PP_4652, Membrane protein in Pseudomonas putida

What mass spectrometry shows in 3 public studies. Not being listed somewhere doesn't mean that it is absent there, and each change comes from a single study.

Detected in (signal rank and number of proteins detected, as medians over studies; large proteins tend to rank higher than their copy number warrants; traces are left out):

cultured cells	rank 2000 of 3700 (1 study)

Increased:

Pseudomonas putida KT2440 isoprenol-producing CRISPRi strains; CRISPRi of PP_0813, PP_0814, PP_1769 vs control strain: 3-fold (n=3)
Pseudomonas putida KT2440 CRISPRi strains engineered for isoprenol production; CRISPRi PP_0368+PP_0751+PP_0812+PP_0815 vs control strain: 3.1-fold (n=3)
Pseudomonas putida KT2440 CRISPRi strains engineered for isoprenol production; CRISPRi PP_0368+PP_0751+PP_0812 vs control strain: 2.7-fold (n=3)
Pseudomonas putida KT2440 CRISPRi strains engineered for isoprenol production; CRISPRi PP_0368+PP_0751+PP_0813 vs control strain: 4.8-fold (n=3)
Pseudomonas putida KT2440 CRISPRi strains engineered for isoprenol production; CRISPRi PP_0368+PP_0751+PP_4189 vs control strain: 2.7-fold (n=3); this study has 7 more such comparisons

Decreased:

Pseudomonas putida KT2440 strain HGL0640 cultured in M9 glucose medium; isoprenol vs no isoprenol: quantified only in 0640 no isoprenol (n=3)